Title: Trypanosoma brucei Tb927.11.6590 metallo-peptidase, Clan MF, Family M17

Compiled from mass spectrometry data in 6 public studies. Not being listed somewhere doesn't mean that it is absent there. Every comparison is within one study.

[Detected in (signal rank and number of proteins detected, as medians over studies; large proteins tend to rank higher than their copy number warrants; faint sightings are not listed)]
bloodstream form; rank 160 of 3900 (1 study)
cultured cells; rank 200 of 3700 (4 studies, 88 to 270)

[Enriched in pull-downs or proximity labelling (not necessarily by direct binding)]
anti-GFP pull-downs from procyclic-form Trypanosoma brucei brucei cells | eYFP-MVP1 pull-down vs untagged parental control, Triton X-100 high salt | 2.1× (n=3)